Protein abundance in human MDA-MB-231 triple-negative breast cancer cells (1 to 401 of 1604)

MDA-MB-231 is a widely used triple-negative breast cancer cell line: it lacks estrogen, progesterone and HER2 receptors and has a mesenchymal-like, invasive character. Here whole-cell protein extracts were profiled by label-free mass spectrometry, pooling cells treated for 24 h with eugenol and cells given the DMSO vehicle. Eugenol is the main phenolic component of clove oil and was chosen as a candidate anti-cancer compound; it is proposed to act through the NOD1–NF-κB inflammatory signalling pathway.

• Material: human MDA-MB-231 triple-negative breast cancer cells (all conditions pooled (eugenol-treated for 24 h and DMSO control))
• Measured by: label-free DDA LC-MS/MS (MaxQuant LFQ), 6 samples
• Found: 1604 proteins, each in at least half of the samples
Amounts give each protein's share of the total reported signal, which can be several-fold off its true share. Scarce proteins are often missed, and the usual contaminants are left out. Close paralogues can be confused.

Symbol,Accession,Protein name,Abundance (%),Detected in
VIM,P08670,Vimentin,4.1,6/6
ENO1,P06733,Alpha-enolase,2.6,6/6
ACTG1,P63261,"Actin, cytoplasmic 2",2.5,6/6
GAPDH,P04406,Glyceraldehyde-3-phosphate dehydrogenase,2.3,6/6
HSPD1,P10809,"60 kDa heat shock protein, mitochondrial",2,6/6
HSPA8,P11142,Heat shock cognate 71 kDa protein,1.8,6/6
PKM,P14618,Pyruvate kinase PKM,1.8,6/6
HSPA1B/HSPA1A,P0DMV9,Heat shock 70 kDa protein 1B,1.4,6/6
LMNA,P02545,Prelamin-A/C,1.3,6/6
HSP90AB1,P08238,Heat shock protein HSP 90-beta,1.3,6/6
HSPA5,P11021,Endoplasmic reticulum chaperone BiP,1.3,6/6
TUBA1C,Q9BQE3,Tubulin alpha-1C chain,1.3,6/6
KRT18,P05783,"Keratin, type I cytoskeletal 18",1.3,6/6
TPI1,P60174,Triosephosphate isomerase,1.2,6/6
HNRNPA2B1,P22626,Heterogeneous nuclear ribonucleoproteins A2/B1,1.2,6/6
KRT8,P05787,"Keratin, type II cytoskeletal 8",1.2,6/6
Q8IWP6,Q8IWP6,Tubulin beta chain,1.1,6/6
PPIA,P62937,Peptidyl-prolyl cis-trans isomerase A,1.1,6/6
PGK1,P00558,Phosphoglycerate kinase 1,0.97,6/6
NPM1,P06748,Nucleophosmin,0.95,6/6
NCL,P19338,Nucleolin,0.91,6/6
PLEC,Q15149,Plectin,0.91,6/6
CFL1,P23528,Cofilin-1,0.89,6/6
LDHA,P00338,L-lactate dehydrogenase A chain,0.89,6/6
FLNA,P21333,Filamin-A,0.86,6/6
HNRNPA1/HNRNPA1L2,P09651,Heterogeneous nuclear ribonucleoprotein A1,0.83,6/6
HSPA9,P38646,"Stress-70 protein, mitochondrial",0.81,6/6
EEF1A1,P68104,Elongation factor 1-alpha 1,0.75,6/6
PDIA3,P30101,Protein disulfide-isomerase A3,0.72,6/6
CALR,P27797,Calreticulin,0.69,6/6
ALDOA,P04075,Fructose-bisphosphate aldolase A,0.64,6/6
AHNAK,Q09666,Neuroblast differentiation-associated protein AHNAK,0.62,6/6
KRT7,P08729,"Keratin, type II cytoskeletal 7",0.6,6/6
P4HB,P07237,Protein disulfide-isomerase,0.6,6/6
TAGLN2,P37802,Transgelin-2,0.59,6/6
EEF2,P13639,Elongation factor 2,0.54,6/6
PRDX1,Q06830,Peroxiredoxin-1,0.54,6/6
HSP90AA1,P07900,Heat shock protein HSP 90-alpha,0.53,6/6
SPTAN1,A0A0D9SF54,Epididymis secretory sperm binding protein,0.53,6/6
PFN1,P07737,Profilin-1,0.49,6/6
HNRNPK,B4DUQ1,Heterogeneous nuclear ribonucleoprotein K,0.47,6/6
H2AX,P16104,Histone H2AX,0.47,6/6
TUBB,P07437,Tubulin beta chain,0.46,6/6
LGALS1,P09382,Galectin-1,0.45,6/6
TPM4,P67936,Tropomyosin alpha-4 chain,0.45,6/6
EIF5A/EIF5AL1,P63241,Eukaryotic translation initiation factor 5A-1,0.45,6/6
HSPB1,P04792,Heat shock protein beta-1,0.42,6/6
ACTN4,O43707,Alpha-actinin-4,0.41,6/6
YWHAE,P62258,14-3-3 protein epsilon,0.39,6/6
YWHAZ,P63104,14-3-3 protein zeta/delta,0.39,6/6
A0A0C4DFV9,A0A0C4DFV9,"cDNA, FLJ96345, Homo sapiens SET translocation (myeloid leukemia-associated) (SET),mRNA",0.38,6/6
HNRNPH1,P31943,Heterogeneous nuclear ribonucleoprotein H,0.37,6/6
ANXA2/ANXA2P2,P07355,Annexin A2,0.37,6/6
H1-2,P16403,Histone H1.2,0.36,6/6
PTMA,P06454,Prothymosin alpha,0.36,6/6
CALM3/CALM2/CALM1,P0DP25,Calmodulin-3,0.36,6/6
RPLP2,P05387,Large ribosomal subunit protein P2,0.35,6/6
ATP5F1B,P06576,"ATP synthase F(1) complex subunit beta, mitochondrial",0.34,6/6
STIP1,P31948,Stress-induced-phosphoprotein 1,0.34,6/6
HSPE1,P61604,"10 kDa heat shock protein, mitochondrial",0.33,6/6
SOD1,P00441,Superoxide dismutase [Cu-Zn],0.33,6/6
H2AC20/H2AC18,Q16777,Histone H2A type 2-C,0.32,5/6
S100A6,P06703,Protein S100-A6,0.29,6/6
TXN,P10599,Thioredoxin,0.28,6/6
S100A11,P31949,Protein S100-A11,0.28,6/6
MYH9,P35579,Myosin-9,0.28,6/6
EEF1B2,P24534,Elongation factor 1-beta,0.26,6/6
SPTBN1,Q01082,"Spectrin beta chain, non-erythrocytic 1",0.26,6/6
YBX1,P67809,Y-box-binding protein 1,0.26,6/6
HSP90B1,P14625,Endoplasmin,0.25,6/6
C1QBP,Q07021,"Complement component 1 Q subcomponent-binding protein, mitochondrial",0.24,6/6
RPS27A,P62979,Ubiquitin-ribosomal protein eS31 fusion protein,0.23,6/6
NME2,P22392,Nucleoside diphosphate kinase B,0.23,6/6
S100A4,P26447,Protein S100-A4,0.22,6/6
SERBP1,Q8NC51,SERPINE1 mRNA-binding protein 1,0.22,6/6
SFPQ,P23246,"Splicing factor, proline- and glutamine-rich",0.22,6/6
CLTC,Q00610,Clathrin heavy chain 1,0.2,6/6
EEF1G,P26641,Elongation factor 1-gamma,0.2,6/6
PARK7,Q99497,Parkinson disease protein 7,0.2,6/6
GPI,P06744,Glucose-6-phosphate isomerase,0.2,6/6
TMSB4X,P62328,Thymosin beta-4,0.2,6/6
VDAC1,P21796,Non-selective voltage-gated ion channel VDAC1,0.19,6/6
TMSB10,P63313,Thymosin beta-10,0.19,6/6
H4C1,P62805,Histone H4,0.19,6/6
RCN1,Q15293,Reticulocalbin-1,0.18,6/6
PRKCSH,P14314,Glucosidase 2 subunit beta,0.18,6/6
SFN,P31947,14-3-3 protein sigma,0.18,6/6
HNRNPF,P52597,Heterogeneous nuclear ribonucleoprotein F,0.18,6/6
HNRNPM,P52272,Heterogeneous nuclear ribonucleoprotein M,0.18,6/6
SLC3A2,P08195,Amino acid transporter heavy chain SLC3A2,0.18,6/6
EIF4A1,P60842,Eukaryotic initiation factor 4A-I,0.18,6/6
NACA,Q13765,Nascent polypeptide-associated complex subunit alpha,0.18,6/6
CCT5,P48643,T-complex protein 1 subunit epsilon,0.18,6/6
UBA1,P22314,Ubiquitin-like modifier-activating enzyme 1,0.17,6/6
CCT2,P78371,T-complex protein 1 subunit beta,0.17,6/6
RPS12,P25398,Small ribosomal subunit protein eS12,0.17,6/6
FASN,P49327,Fatty acid synthase,0.17,6/6
FSCN1,Q16658,Fascin,0.17,6/6
LDHB,P07195,L-lactate dehydrogenase B chain,0.17,6/6
PGAM1,P18669,Phosphoglycerate mutase 1,0.17,6/6
HNRNPA3,P51991,Heterogeneous nuclear ribonucleoprotein A3,0.17,6/6
LMNB1,P20700,Lamin-B1,0.16,6/6
PEBP1,P30086,Phosphatidylethanolamine-binding protein 1,0.16,6/6
RBBP7,Q16576,Histone-binding protein RBBP7,0.16,6/6
HNRNPC,B4DY08,Heterogeneous nuclear ribonucleoproteins C1/C2,0.16,6/6
NAP1L1,P55209,Nucleosome assembly protein 1-like 1,0.16,6/6
PTGES3,Q15185,Prostaglandin E synthase 3,0.16,6/6
TPR,P12270,Nucleoprotein TPR,0.16,6/6
RPSA,P08865,Small ribosomal subunit protein uS2,0.16,6/6
RPLP1,P05386,Large ribosomal subunit protein P1,0.16,6/6
MYL6,G8JLA2,Myosin light polypeptide 6,0.16,6/6
KHSRP,Q92945,Far upstream element-binding protein 2,0.16,6/6
HNRNPD,Q14103,Heterogeneous nuclear ribonucleoprotein D0,0.16,6/6
PCBP1,Q15365,Poly(rC)-binding protein 1,0.15,6/6
TKT,P29401,Transketolase,0.15,6/6
NDRG1,Q92597,Protein NDRG1,0.15,6/6
HNRNPU,Q00839,Heterogeneous nuclear ribonucleoprotein U,0.15,6/6
PRDX5,P30044,"Peroxiredoxin-5, mitochondrial",0.15,6/6
DUT,P33316,"Deoxyuridine 5'-triphosphate nucleotidohydrolase, mitochondrial",0.15,6/6
GANAB,Q14697,Neutral alpha-glucosidase AB,0.15,6/6
PRDX2,P32119,Peroxiredoxin-2,0.15,6/6
RPS28,P62857,Small ribosomal subunit protein eS28,0.15,6/6
HDGF,P51858,Hepatoma-derived growth factor,0.14,6/6
IQGAP1,P46940,Ras GTPase-activating-like protein IQGAP1,0.14,6/6
VDAC2,P45880,Non-selective voltage-gated ion channel VDAC2,0.14,6/6
PRDX6,P30041,Peroxiredoxin-6,0.14,6/6
SERPINH1,P50454,Serpin H1,0.14,6/6
TUBA4A,P68366,Tubulin alpha-4A chain,0.14,6/6
TXNDC5,Q8NBS9,Thioredoxin domain-containing protein 5,0.14,6/6
RBMX,P38159,"RNA-binding motif protein, X chromosome",0.14,6/6
PLIN3,O60664,Perilipin-3,0.13,6/6
DSP,P15924,Desmoplakin,0.13,6/6
CCT8,P50990,T-complex protein 1 subunit theta,0.13,6/6
RPL13,P26373,Large ribosomal subunit protein eL13,0.13,6/6
ANXA1,P04083,Annexin A1,0.13,6/6
VCP,P55072,Transitional endoplasmic reticulum ATPase,0.13,6/6
NASP,P49321,Nuclear autoantigenic sperm protein,0.13,6/6
SRSF7,Q16629,Serine/arginine-rich splicing factor 7,0.13,6/6
RACK1,P63244,Small ribosomal subunit protein RACK1,0.12,6/6
PPA1,Q15181,Inorganic pyrophosphatase,0.12,6/6
MDH2,P40926,"Malate dehydrogenase, mitochondrial",0.12,6/6
ATP5F1A,P25705,"ATP synthase F(1) complex subunit alpha, mitochondrial",0.12,6/6
PDIA4,P13667,Protein disulfide-isomerase A4,0.12,6/6
SRSF1,Q07955,Serine/arginine-rich splicing factor 1,0.12,6/6
B4E0X8,B4E0X8,"cDNA FLJ61021, highly similar to Far upstream element-binding protein 1",0.12,6/6
HMGB1,P09429,High mobility group protein B1,0.12,6/6
EEF1D,E9PK06,Elongation factor 1-delta,0.12,6/6
EIF4H,Q15056,Eukaryotic translation initiation factor 4H,0.12,6/6
PABPC1,P11940,Polyadenylate-binding protein 1,0.12,6/6
TRMT112,Q9UI30,Multifunctional methyltransferase subunit TRM112-like protein,0.12,6/6
CALU,O43852,Calumenin,0.11,6/6
BASP1,P80723,Brain acid soluble protein 1,0.11,6/6
RPS19,P39019,Small ribosomal subunit protein eS19,0.11,6/6
DPYSL3,Q14195,Dihydropyrimidinase-related protein 3,0.11,6/6
NCCRP1,Q6ZVX7,F-box only protein 50,0.11,6/6
SRSF2,Q01130,Serine/arginine-rich splicing factor 2,0.11,6/6
ITGA5,P08648,Integrin alpha-5,0.11,6/6
MATR3,P43243,Matrin-3,0.11,6/6
RPLP0,P05388,Large ribosomal subunit protein uL10,0.11,6/6
TPT1,P13693,Translationally-controlled tumor protein,0.11,6/6
G3BP1,Q13283,Ras GTPase-activating protein-binding protein 1,0.11,6/6
PALLD,Q8WX93,Palladin,0.11,6/6
ANP32A,P39687,Acidic leucine-rich nuclear phosphoprotein 32 family member A,0.1,6/6
YWHAB,P31946,14-3-3 protein beta/alpha,0.1,6/6
HNRNPAB,Q99729,Heterogeneous nuclear ribonucleoprotein A/B,0.1,6/6
CLIC1,O00299,Chloride intracellular channel protein 1,0.1,6/6
PDIA6,Q15084,Protein disulfide-isomerase A6,0.1,6/6
PPIB,P23284,Peptidyl-prolyl cis-trans isomerase B,0.1,6/6
P4HA1,Q5VSQ6,Procollagen-proline 4-dioxygenase,0.1,6/6
RANBP1,P43487,Ran-specific GTPase-activating protein,0.1,6/6
EIF4B,P23588,Eukaryotic translation initiation factor 4B,0.1,6/6
LGALS3,P17931,Galectin-3,0.099,6/6
B2M,P61769,Beta-2-microglobulin,0.099,6/6
SRRM2,Q9UQ35,Serine/arginine repetitive matrix protein 2,0.098,6/6
HNRNPH3,P31942,Heterogeneous nuclear ribonucleoprotein H3,0.098,6/6
B3KW67,B3KW67,"cDNA FLJ42347 fis, clone UTERU2003399, highly similar to Actin, gamma-enteric smooth muscle",0.097,4/6
PA2G4,Q9UQ80,Proliferation-associated protein 2G4,0.097,6/6
RPS21,P63220,Small ribosomal subunit protein eS21,0.094,6/6
TARS1,P26639,"Threonine--tRNA ligase 1, cytoplasmic",0.094,6/6
MSN,P26038,Moesin,0.094,6/6
CNPY2,Q9Y2B0,Protein canopy homolog 2,0.093,6/6
PSMA5,P28066,Proteasome subunit alpha type-5,0.093,6/6
RPS3,P23396,Small ribosomal subunit protein uS3,0.092,6/6
NUDC,Q9Y266,Nuclear migration protein nudC,0.092,6/6
TUFM,P49411,"Elongation factor Tu, mitochondrial",0.091,6/6
SAFB,Q15424,Scaffold attachment factor B1,0.09,6/6
HSPA4,P34932,Heat shock 70 kDa protein 4,0.09,6/6
NONO,Q15233,Non-POU domain-containing octamer-binding protein,0.09,6/6
CNBP,P62633,CCHC-type zinc finger nucleic acid binding protein,0.09,6/6
RANBP2,P49792,E3 SUMO-protein ligase RanBP2,0.09,6/6
XRCC5,P13010,X-ray repair cross-complementing protein 5,0.089,6/6
LRPPRC,P42704,"Leucine-rich PPR motif-containing protein, mitochondrial",0.089,6/6
SYNCRIP,O60506,Heterogeneous nuclear ribonucleoprotein Q,0.088,6/6
CAST,P20810,Calpastatin,0.088,6/6
ALPI,P09923,Intestinal-type alkaline phosphatase,0.087,6/6
STMN1,P16949,Stathmin,0.087,6/6
CAPRIN1,Q14444,Caprin-1,0.087,6/6
BLVRB,P30043,Flavin reductase (NADPH),0.087,6/6
BTF3,P20290,Transcription factor BTF3,0.086,6/6
SHMT2,P34897,"Serine hydroxymethyltransferase, mitochondrial",0.086,6/6
FKBP4,Q02790,Peptidyl-prolyl cis-trans isomerase FKBP4,0.086,6/6
HINT1,P49773,Adenosine 5'-monophosphoramidase HINT1,0.085,6/6
YWHAG,P61981,14-3-3 protein gamma,0.085,6/6
FUS,P35637,RNA-binding protein FUS,0.084,6/6
SF3B2,Q13435,Splicing factor 3B subunit 2,0.083,6/6
RPL23A,P62750,Large ribosomal subunit protein uL23,0.083,6/6
RAN,P62826,GTP-binding nuclear protein Ran,0.082,6/6
ST13/ST13P5/ST13P4,P50502,Hsc70-interacting protein,0.082,6/6
MAP4,P27816,Microtubule-associated protein 4,0.082,6/6
SERPINB6,P35237,Serpin B6,0.082,6/6
UBQLN1,Q9UMX0,Ubiquilin-1,0.082,6/6
PTBP1,P26599,Polypyrimidine tract-binding protein 1,0.082,6/6
HLA-A,P04439,"HLA class I histocompatibility antigen, A alpha chain",0.081,6/6
JPT1,Q9UK76,Jupiter microtubule associated homolog 1,0.081,6/6
ANXA5,P08758,Annexin A5,0.081,6/6
RPS17,P08708,Small ribosomal subunit protein eS17,0.08,6/6
ERP29,P30040,Endoplasmic reticulum resident protein 29,0.08,6/6
TCP1,P17987,T-complex protein 1 subunit alpha,0.08,6/6
KPNB1,Q14974,Importin subunit beta-1,0.08,6/6
MYL12A/MYL12B/MYL9,P19105,Myosin regulatory light chain 12A,0.08,6/6
TPD52L2,O43399,Tumor protein D54,0.08,6/6
LMNB2,Q03252,Lamin-B2,0.079,6/6
CCT3,P49368,T-complex protein 1 subunit gamma,0.079,6/6
RBBP4,Q09028,Histone-binding protein RBBP4,0.079,6/6
SNRNP70,P08621,U1 small nuclear ribonucleoprotein 70 kDa,0.078,6/6
CANX,P27824,Calnexin,0.078,6/6
RAD23B,P54727,UV excision repair protein RAD23 homolog B,0.078,6/6
SND1,Q7KZF4,Staphylococcal nuclease domain-containing protein 1,0.076,6/6
PSMC3,R4GNH3,26S proteasome regulatory subunit 6A,0.076,6/6
CTTN,Q14247,Src substrate cortactin,0.076,6/6
VCL,P18206,Vinculin,0.076,6/6
CSE1L,P55060,Exportin-2,0.076,6/6
CCT4,P50991,T-complex protein 1 subunit delta,0.076,6/6
ETFA,P13804,"Electron transfer flavoprotein subunit alpha, mitochondrial",0.075,6/6
RNH1,P13489,Ribonuclease inhibitor,0.074,6/6
GDI2,P50395,Rab GDP dissociation inhibitor beta,0.073,6/6
SRSF6,Q13247,Serine/arginine-rich splicing factor 6,0.072,6/6
MT2A/MT1G,P02795,Metallothionein-2,0.072,6/6
CCT6A,P40227,T-complex protein 1 subunit zeta,0.072,6/6
EIF3I,Q13347,Eukaryotic translation initiation factor 3 subunit I,0.071,6/6
CCT7,Q99832,T-complex protein 1 subunit eta,0.071,6/6
MIF,P14174,Macrophage migration inhibitory factor,0.07,6/6
H3C15/H3-4/H3C1/…,Q71DI3,Histone H3.2,0.069,6/6
DDX39B,Q13838,Spliceosome RNA helicase DDX39B,0.069,6/6
CSTB,P04080,Cystatin-B,0.069,6/6
TUBB8,Q3ZCM7,Tubulin beta-8 chain,0.069,5/6
RPL12,P30050,Large ribosomal subunit protein uL11,0.068,6/6
CKB,P12277,Creatine kinase B-type,0.068,6/6
CRIP1,P50238,Cysteine-rich protein 1,0.067,6/6
SKP1,P63208,S-phase kinase-associated protein 1,0.067,6/6
HYOU1,Q9Y4L1,Hypoxia up-regulated protein 1,0.066,6/6
HNRNPL,P14866,Heterogeneous nuclear ribonucleoprotein L,0.066,6/6
ALYREF,Q86V81,THO complex subunit 4,0.066,6/6
CAP1,Q01518,Adenylyl cyclase-associated protein 1,0.066,6/6
SUB1,P53999,Activated RNA polymerase II transcriptional coactivator p15,0.065,6/6
NUCB1,Q02818,Nucleobindin-1,0.065,6/6
TRA2B,P62995,Transformer-2 protein homolog beta,0.065,6/6
RTN4,Q6IPN0,Reticulon,0.065,6/6
RPL17,P18621,Large ribosomal subunit protein uL22,0.064,6/6
CAPG,P40121,Macrophage-capping protein,0.064,6/6
DYNC1H1,Q14204,Cytoplasmic dynein 1 heavy chain 1,0.064,6/6
RPL23,P62829,Large ribosomal subunit protein uL14,0.064,6/6
ACTB,A0A2R8Y793,"Actin, cytoplasmic 1",0.063,6/6
RPL8,P62917,Large ribosomal subunit protein uL2,0.063,6/6
FKBP10,Q96AY3,Peptidyl-prolyl cis-trans isomerase FKBP10,0.063,6/6
ZYX,Q15942,Zyxin,0.063,6/6
IMPDH2,P12268,Inosine-5'-monophosphate dehydrogenase 2,0.063,6/6
AK2,P54819,"Adenylate kinase 2, mitochondrial",0.063,6/6
DBI,P07108,Acyl-CoA-binding protein,0.062,6/6
RPS5,P46782,Small ribosomal subunit protein uS7,0.062,6/6
SRSF3,P84103,Serine/arginine-rich splicing factor 3,0.062,6/6
TRIM28,Q13263,Transcription intermediary factor 1-beta,0.062,6/6
EIF6,P56537,Eukaryotic translation initiation factor 6,0.062,6/6
DHX9,Q08211,ATP-dependent RNA helicase A,0.061,6/6
PCNA,P12004,Proliferating cell nuclear antigen,0.061,6/6
ATP5F1D,P30049,"ATP synthase F(1) complex subunit delta, mitochondrial",0.061,6/6
RPL31,P62899,Large ribosomal subunit protein eL31,0.061,6/6
UBAP2L,Q14157,Ubiquitin-associated protein 2-like,0.06,6/6
ARHGDIA,P52565,Rho GDP-dissociation inhibitor 1,0.06,6/6
PRDX4,Q13162,Peroxiredoxin-4,0.06,6/6
PDLIM1,O00151,PDZ and LIM domain protein 1,0.06,6/6
BSG,P35613,Basigin,0.06,6/6
PHB1,P35232,Prohibitin 1,0.059,6/6
RPS14,P62263,Small ribosomal subunit protein uS11,0.059,6/6
EIF4G1,E9PGM1,Eukaryotic translation initiation factor 4 gamma 1,0.059,6/6
HDLBP,Q00341,Vigilin,0.059,6/6
RPS3A,P61247,Small ribosomal subunit protein eS1,0.059,6/6
TBCA,O75347,Tubulin-specific chaperone A,0.058,6/6
TFRC,P02786,Transferrin receptor protein 1,0.057,6/6
HNRNPA0,Q13151,Heterogeneous nuclear ribonucleoprotein A0,0.057,6/6
KYNU,Q16719,Kynureninase,0.057,6/6
HNRNPDL,O14979,Heterogeneous nuclear ribonucleoprotein D-like,0.057,6/6
BANF1,O75531,Barrier-to-autointegration factor,0.057,6/6
CACYBP,Q9HB71,Calcyclin-binding protein,0.057,6/6
EIF1,P41567,Eukaryotic translation initiation factor 1,0.056,6/6
ANPEP,P15144,Aminopeptidase N,0.056,6/6
LIMA1,Q9UHB6,LIM domain and actin-binding protein 1,0.056,6/6
ACTN1,P12814,Alpha-actinin-1,0.055,6/6
DPYSL2,Q16555,Dihydropyrimidinase-related protein 2,0.055,6/6
XRCC6,P12956,X-ray repair cross-complementing protein 6,0.055,6/6
ERH,P84090,Enhancer of rudimentary homolog,0.055,6/6
ATIC,P31939,Bifunctional purine biosynthesis protein ATIC,0.055,6/6
PDCD5,O14737,Programmed cell death protein 5,0.054,6/6
CD44,P16070,CD44 antigen,0.054,6/6
HSPH1,Q92598,Heat shock protein 105 kDa,0.054,6/6
LUC7L2,Q9Y383,Putative RNA-binding protein Luc7-like 2,0.054,6/6
SSBP1,Q04837,"Single-stranded DNA-binding protein, mitochondrial",0.054,6/6
RPL21,P46778,Large ribosomal subunit protein eL21,0.054,6/6
TAF15,Q92804,TATA-binding protein-associated factor 2N,0.053,6/6
CBX3,Q13185,Chromobox protein homolog 3,0.053,6/6
NUMA1,H0YFY6,"Nuclear mitotic apparatus protein 1, isoform CRA_a",0.053,6/6
PSMD2,Q13200,26S proteasome non-ATPase regulatory subunit 2,0.053,6/6
ANP32E,Q9BTT0,Acidic leucine-rich nuclear phosphoprotein 32 family member E,0.053,6/6
ATP1A1,P05023,Sodium/potassium-transporting ATPase subunit alpha-1,0.052,6/6
EPPK1,P58107,Epiplakin,0.052,6/6
SARNP,P82979,SAP domain-containing ribonucleoprotein,0.052,6/6
SLC25A6/SLC25A4,P12236,ADP/ATP translocase 3,0.052,6/6
SDHA,P31040,"Succinate dehydrogenase [ubiquinone] flavoprotein subunit, mitochondrial",0.051,6/6
AKR1B1,P15121,Aldo-keto reductase family 1 member B1,0.051,6/6
FABP5,Q01469,Fatty acid-binding protein 5,0.051,6/6
CAPZA1,P52907,F-actin-capping protein subunit alpha-1,0.051,6/6
TPD52,P55327,Tumor protein D52,0.051,6/6
GART,P22102,Trifunctional purine biosynthetic protein adenosine-3,0.05,6/6
PCBP2,Q15366,Poly(rC)-binding protein 2,0.05,6/6
VARS1,P26640,Valine--tRNA ligase,0.05,6/6
ATP5PD,O75947,"ATP synthase peripheral stalk subunit d, mitochondrial",0.05,6/6
PLOD1,Q02809,"Procollagen-lysine,2-oxoglutarate 5-dioxygenase 1",0.05,6/6
LASP1,Q14847,LIM and SH3 domain protein 1,0.05,6/6
CKAP4,Q07065,Cytoskeleton-associated protein 4,0.049,6/6
UQCRH/UQCRHL,P07919,"Cytochrome b-c1 complex subunit 6, mitochondrial",0.049,6/6
BAG2,O95816,BAG family molecular chaperone regulator 2,0.049,6/6
DDX17,Q92841,Probable ATP-dependent RNA helicase DDX17,0.049,6/6
RRBP1,Q9P2E9,Ribosome-binding protein 1,0.048,6/6
RPS7,P62081,Small ribosomal subunit protein eS7,0.048,6/6
PSMD11,O00231,26S proteasome non-ATPase regulatory subunit 11,0.048,6/6
PSMC4,P43686,26S proteasome regulatory subunit 6B,0.048,6/6
ISG15,P05161,Ubiquitin-like protein ISG15,0.048,6/6
EIF3G,O75821,Eukaryotic translation initiation factor 3 subunit G,0.048,6/6
ACLY,P53396,ATP-citrate synthase,0.048,6/6
NUDT5,Q9UKK9,ADP-sugar pyrophosphatase,0.047,6/6
SF3B3,Q15393,Splicing factor 3B subunit 3,0.047,6/6
YWHAQ,P27348,14-3-3 protein theta,0.047,6/6
ASS1,P00966,Argininosuccinate synthase,0.047,6/6
PFKP,Q01813,"ATP-dependent 6-phosphofructokinase, platelet type",0.047,6/6
STRAP,Q9Y3F4,Serine-threonine kinase receptor-associated protein,0.047,6/6
RPS15,P62841,Small ribosomal subunit protein uS19,0.046,6/6
LRRFIP1,Q32MZ4,Leucine-rich repeat flightless-interacting protein 1,0.046,6/6
NAP1L4,Q99733,Nucleosome assembly protein 1-like 4,0.046,6/6
DEK,P35659,Protein DEK,0.046,6/6
EIF3A,Q14152,Eukaryotic translation initiation factor 3 subunit A,0.045,6/6
CDV3,Q9UKY7,Protein CDV3 homolog,0.045,6/6
S100P,P25815,Protein S100-P,0.045,6/6
HSD17B10,Q99714,3-hydroxyacyl-CoA dehydrogenase type-2,0.045,6/6
HSPA1L,P34931,Heat shock 70 kDa protein 1-like,0.045,6/6
CAVIN1,Q6NZI2,Caveolae-associated protein 1,0.045,6/6
CBR1,P16152,Carbonyl reductase [NADPH] 1,0.045,6/6
S100A13,Q99584,Protein S100-A13,0.045,6/6
SEC13,P55735,Protein SEC13 homolog,0.044,6/6
PLS3,P13797,Plastin-3,0.044,6/6
RPL22,P35268,Large ribosomal subunit protein eL22,0.044,6/6
PSAP,P07602,Prosaposin,0.044,6/6
RPS4X,P62701,"Small ribosomal subunit protein eS4, X isoform",0.044,6/6
TXNDC17,Q9BRA2,Thioredoxin domain-containing protein 17,0.044,6/6
THRAP3,Q9Y2W1,Thyroid hormone receptor-associated protein 3,0.044,6/6
PCMT1,P22061,Protein-L-isoaspartate(D-aspartate) O-methyltransferase,0.043,6/6
DDX3X,O00571,ATP-dependent RNA helicase DDX3X,0.043,6/6
TNKS1BP1,Q9C0C2,182 kDa tankyrase-1-binding protein,0.043,6/6
RPS6,P62753,Small ribosomal subunit protein eS6,0.043,6/6
UBE2L3/UBE2L5,P68036,Ubiquitin-conjugating enzyme E2 L3,0.043,6/6
SF1,Q15637,Splicing factor 1,0.042,6/6
SOD2,P04179,"Superoxide dismutase [Mn], mitochondrial",0.042,6/6
YBX3,P16989,Y-box-binding protein 3,0.042,6/6
CSPG4,Q6UVK1,Chondroitin sulfate proteoglycan 4,0.042,6/6
TLN1,Q9Y490,Talin-1,0.042,6/6
ACIN1,Q9UKV3,Apoptotic chromatin condensation inducer in the nucleus,0.042,6/6
CTSD,P07339,Cathepsin D,0.042,6/6
PHGDH,O43175,D-3-phosphoglycerate dehydrogenase,0.042,6/6
ALDOC,P09972,Fructose-bisphosphate aldolase C,0.041,6/6
RPS18,P62269,Small ribosomal subunit protein uS13,0.041,6/6
ARF1/ARF3,P84077,ADP-ribosylation factor 1,0.041,6/6
RPL19,P84098,Large ribosomal subunit protein eL19,0.041,6/6
FH,P07954,"Fumarate hydratase, mitochondrial",0.041,6/6
TRAP1,Q12931,"Heat shock protein 75 kDa, mitochondrial",0.041,6/6
RPN1,P04843,Dolichyl-diphosphooligosaccharide--protein glycosyltransferase subunit 1,0.04,6/6
L1CAM,P32004,Neural cell adhesion molecule L1,0.04,6/6
SH3BGRL3,Q9H299,SH3 domain-binding glutamic acid-rich-like protein 3,0.04,6/6
CDKN2A/CDKN2B,P42771,Cyclin-dependent kinase inhibitor 2A,0.04,6/6
TGM2,P21980,Protein-glutamine gamma-glutamyltransferase 2,0.04,6/6
NHERF1,O14745,Na(+)/H(+) exchange regulatory cofactor NHE-RF1,0.04,6/6
EIF3B,P55884,Eukaryotic translation initiation factor 3 subunit B,0.04,6/6
FKBP1A,P62942,Peptidyl-prolyl cis-trans isomerase FKBP1A,0.039,6/6
CRABP2,P29373,Cellular retinoic acid-binding protein 2,0.039,6/6
PRKDC,P78527,DNA-dependent protein kinase catalytic subunit,0.039,6/6
CD276,Q5ZPR3,CD276 antigen,0.039,6/6
CARHSP1,Q9Y2V2,Calcium-regulated heat-stable protein 1,0.039,6/6
PSMB6,P28072,Proteasome subunit beta type-6,0.038,6/6
ECHS1,P30084,"Enoyl-CoA hydratase, mitochondrial",0.038,6/6
RPL24,P83731,Large ribosomal subunit protein eL24,0.038,6/6
TALDO1,P37837,Transaldolase,0.038,6/6
ATXN2L,Q8WWM7,Ataxin-2-like protein,0.037,6/6
PSMD4,P55036,26S proteasome non-ATPase regulatory subunit 4,0.037,6/6

Vimentin is the most abundant protein, which fits the mesenchymal nature of this line, although the simple-epithelial keratins 8, 18 and 7 are also prominent. Much of the rest of the top is glycolytic enzymes (enolase, GAPDH, pyruvate kinase, triosephosphate isomerase, phosphoglycerate kinase, lactate dehydrogenase A, aldolase A) and heat shock and ER chaperones, as expected for a fast-growing cancer cell line.